Nup62 Nuclear pore glycoprotein p62 in Mus musculus (entries 1 to 154 of 309)

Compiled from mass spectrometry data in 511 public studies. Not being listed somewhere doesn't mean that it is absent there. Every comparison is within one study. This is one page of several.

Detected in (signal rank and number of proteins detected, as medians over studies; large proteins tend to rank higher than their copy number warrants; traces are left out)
- pancreatic cancer cells [#250 of 7100 (1 study)]
- hematopoietic progenitor cells [#570 of 6600 (1 study)]
- preCFU-E bone marrow progenitors [#570 of 4400 (1 study)]
- mast cells [#740 of 6600 (1 study)]
- pluripotent stem cells [#770 of 7000 (1 study)]
- preMegE bone marrow progenitors [#630 of 4200 (1 study)]
- spermatocytes [#820 of 7000 (1 study)]
- renal proximal tubule cells [#470 of 2000 (1 study)]
- macrophages [#800 of 5500 (2 studies, 740 to 870)]
- E0771 cells [#870 of 6000 (1 study)]
- blood progenitor cells [#1000 of 8300 (1 study)]
- hematopoietic stem cells [#810 of 5100 (2 studies, 680 to 940)]
- activated B cells [#1100 of 7800 (2 studies, 1000 to 1100)]
- pre-B cells [#660 of 3000 (2 studies, 470 to 850)]
- pancreatic epithelial cells [#880 of 5400 (1 study)]
- pancreatic cancer organoids [#870 of 5100 (1 study)]
- colon epithelium (Mus musculus with Citrobacter rodentium) [#980 of 6300 (1 study)]
- oocytes and preimplantation embryos [#630 of 2600 (1 study)]
- retinal progenitor cells [#920 of 4700 (1 study)]
- cytotoxic T cells [#1100 of 6600 (5 studies, 1000 to 1300)]
- embryonic stem cells [#960 of 5000 (25 studies, middle half 830 to 1200)]
- dentate gyrus granule cell layer [#860 of 3700 (1 study)]
- BV-2 cells [#1100 of 6100 (4 studies, 790 to 1300)]
- KP-1 cells [#870 of 3600 (1 study)]
- muscle stem cells [#1100 of 5900 (2 studies, 950 to 1300)]
- small cell lung cancer cells [#1100 of 5700 (1 study)]
- round spermatids [#1200 of 6100 (2 studies, 800 to 1600)]
- CD8+ T cells [#1300 of 6500 (15 studies, middle half 1000 to 1700)]
- hepatoma cells [#1400 of 8600 (1 study)]
- neuroblastoma tumor [#1400 of 8200 (2 studies, 1300 to 1500)]
- embryo head [#1400 of 7400 (1 study)]
- Hoxb8 progenitor cells [#1100 of 4800 (1 study)]
- peritoneal macrophages [#1300 of 6800 (1 study)]
- lung adenocarcinoma cells [#1200 of 5500 (1 study)]
- LSK hematopoietic stem and progenitor cells [#630 of 1500 (1 study)]
- pelvis [#1300 of 6100 (1 study)]
- lung fibroblasts [#1400 of 7100 (1 study)]
- forebrain [#1400 of 7600 (1 study)]
- Ba/F3 cells [#1200 of 4900 (3 studies, 910 to 1600)]
- head [#1300 of 5800 (1 study)]
- cortical GFP-negative cells [#1100 of 3900 (2 studies)]
- Renca cells [#530 of 920 (1 study)]
- neocortex [#1300 of 5100 (1 study)]
- neural stem cells [#1100 of 4000 (3 studies, 430 to 1300)]
- femur [#1400 of 6200 (1 study)]
- Th17 cells [#1200 of 4600 (2 studies, 1000 to 1400)]
- splenic red pulp macrophages [#1400 of 6400 (1 study)]
- cerebral microvessels [#860 of 2300 (1 study)]
- spleen T cells [#1000 of 3300 (1 study)]
- KPK cells [#1100 of 3700 (1 study)]
- MutuDC cells [#1500 of 6400 (1 study)]
- skin fibroblasts [#1300 of 5400 (1 study)]
- thymus [#1600 of 7800 (3 studies, 1200 to 1900)]
- T cells [#1300 of 5100 (4 studies, 980 to 1600)]
- spermatogonia [#1400 of 5900 (2 studies, 710 to 2200)]
- activated T cells [#890 of 2300 (1 study)]
- neural progenitor cells [#1300 of 4600 (2 studies, 1200 to 1400)]
- lineage-negative bone marrow cells [#1200 of 4000 (1 study)]
- CD4+ T cells [#1600 of 6600 (8 studies, middle half 1200 to 2000)]
- Neuro-2a cells [#1600 of 6900 (3 studies, 690 to 1700)]
- Hepa 1-6 cells [#1500 of 6100 (2 studies, 1500 to 1600)]
- Th2 cells [#1600 of 7200 (2 studies, 1400 to 1900)]
- cultured microglia [#1600 of 7000 (1 study)]
- AML cells [#1500 of 5600 (1 study)]
- hepatocytes [#1600 of 6600 (3 studies, 640 to 4400)]
- bone marrow-derived dendritic cells [#1100 of 3200 (1 study)]
- mIMCD-3 cells [#1400 of 5100 (2 studies, 980 to 1800)]
- primary myoblasts [#1400 of 5000 (2 studies, 1200 to 1600)]
- embryonic cerebral cortex [#1600 of 6200 (2 studies, 1500 to 1600)]
- AML12 cells [#1300 of 4100 (3 studies, 1300 to 1600)]
- CGR8 cells [#1500 of 6000 (1 study)]
- marginal zone B cells [#1400 of 4900 (1 study)]
- forearm bone [#1600 of 6400 (1 study)]
- splenic marginal zone B cells [#1400 of 4900 (1 study)]
- immortalized bone marrow-derived macrophages [#1300 of 4400 (5 studies, 1000 to 2000)]
- natural killer cells [#1400 of 4600 (2 studies, 720 to 2000)]
- bone marrow pro/pre-B cells [#1300 of 4200 (1 study)]
- microglia [#1600 of 6000 (9 studies, middle half 1300 to 2600)]
- intestinal organoids [#1400 of 4600 (3 studies, 1000 to 1800)]
- Pfa1 cells [#1300 of 4100 (1 study)]
- spleen B cells [#1600 of 5900 (2 studies, 1500 to 1700)]
- monocytic MDSCs [#900 of 1900 (1 study)]
- anterior presomitic mesoderm [#1800 of 7500 (1 study)]
- posterior presomitic mesoderm [#1800 of 7400 (1 study)]
- BMA3.1A7 cells [#1600 of 5500 (1 study)]
- somites [#1800 of 7500 (1 study)]
- gastruloids [#1500 of 5000 (1 study)]
- podocytes [#1800 of 7400 (1 study)]
- iKras PDAC cells [#1500 of 5100 (1 study)]
- activated splenocytes [#1500 of 5000 (1 study)]
- fetal liver HSPCs [#1300 of 3800 (1 study)]
- MH22a cells [#1700 of 6300 (1 study)]
- 1-cell embryo [#1100 of 2500 (1 study)]
- NIH-3T3 cells [#1500 of 4600 (8 studies, middle half 1200 to 1700)]
- LM3 cells [#1700 of 5800 (1 study)]
- muscle satellite cells [#1100 of 2700 (1 study)]
- leukemia stem cells [#1700 of 6100 (2 studies, 1400 to 2100)]
- colon epithelial cells [#1700 of 5800 (4 studies, 1400 to 2700)]
- B16-F10 cells [#1900 of 7400 (1 study)]
- mammary tumor cells [#1200 of 2800 (2 studies, 580 to 1800)]
- γδT17 cells [#1700 of 6100 (1 study)]
- fibroblasts [#1800 of 6400 (2 studies, 1000 to 2600)]
- kidney medullary cells [#1500 of 4200 (1 study)]
- calvaria [#1500 of 4600 (1 study)]
- hippocampal CA pyramidal cell layer [#1400 of 3800 (1 study)]
- RAW264.7 cells [#1600 of 4900 (5 studies, 820 to 2600)]
- LLC cells [#1700 of 5500 (1 study)]
- embryonic fibroblasts [#1600 of 5000 (25 studies, middle half 1300 to 2000)]
- intestinal epithelial cells [#2000 of 7300 (1 study)]
- Hoxb8-derived macrophages [#1700 of 5100 (2 studies, 1500 to 1800)]
- bone marrow inflammatory monocytes [#1900 of 6700 (1 study)]
- intestine [#2100 of 7800 (2 studies, 1600 to 2500)]
- inhibitory forebrain neurons [#1500 of 3800 (1 study)]
- lymph node T cells [#2000 of 7000 (1 study)]
- 2-cell embryo [#1100 of 2200 (1 study)]
- brain endothelial cells [#1700 of 4900 (4 studies, 1300 to 2400)]
- NCU10K cells [#1400 of 3600 (1 study)]
- intestinal crypts [#1500 of 3800 (2 studies, 740 to 2300)]
- bEnd.3 cells [#1800 of 5300 (2 studies, 1700 to 2000)]
- bone marrow-derived macrophages [#1900 of 5600 (10 studies, middle half 1500 to 2200)]
- full-grown oocytes [#1400 of 3200 (2 studies, 1300 to 1500)]
- GT1-7 cells [#1500 of 3700 (1 study)]
- mini-oocytes [#1900 of 6000 (1 study)]
- pancreatic islets [#1900 of 5700 (4 studies, 1500 to 2500)]
- astrocytes [#2100 of 6800 (2 studies, 1200 to 2900)]
- B16 cells [#1900 of 5600 (1 study)]
- immortalized macrophages [#1800 of 4900 (1 study)]
- spleen [#2000 of 6300 (12 studies, middle half 1600 to 2500)]
- bone marrow [#2000 of 6200 (3 studies, 1100 to 3900)]
- testis [#1900 of 5500 (8 studies, middle half 1400 to 2300)]
- B cells [#2000 of 6000 (3 studies, 1800 to 2200)]
- oocytes [#1800 of 4700 (2 studies, 1400 to 2200)]
- soleus muscle [#1800 of 4800 (5 studies, 1400 to 3500)]
- morula [#1700 of 4300 (2 studies, 330 to 3100)]
- Hoxb8-derived neutrophils [#1700 of 3900 (1 study)]
- IMG microglial cells [#2400 of 7700 (2 studies, 2200 to 2500)]
- C2C12 myoblasts [#1100 of 1700 (1 study)]
- bone marrow-derived dendritic cells (Mus musculus with Murine coronavirus) [#1400 of 2600 (1 study)]
- Pfa1 embryonic fibroblasts [#1500 of 2800 (1 study)]
- primary neurons [#2700 of 9200 (1 study)]
- ovary [#2300 of 6900 (2 studies, 2000 to 2600)]
- synovial fluid cells [#1600 of 3100 (1 study)]
- lung neutrophils [#1800 of 4000 (2 studies, 1500 to 2100)]
- gonadal white adipocytes [#2500 of 7600 (1 study)]
- skin [#2100 of 5400 (2 studies, 1200 to 3000)]
- embryo [#2100 of 5400 (2 studies, 1200 to 3100)]
- reticulocytes [#1400 of 2500 (1 study)]
- colon [#2500 of 7500 (5 studies, 1400 to 3200)]
- small intestine [#2300 of 6000 (2 studies, 1800 to 2800)]
- pericytes [#2100 of 5000 (1 study)]
- cerebellum [#2300 of 6000 (7 studies, 1400 to 3800)]
- peritoneal mast cells [#2100 of 4700 (1 study)]
- Y1 cells [#1800 of 3400 (1 study)]
- MIN6 cells [#2300 of 5600 (2 studies, 1300 to 3400)]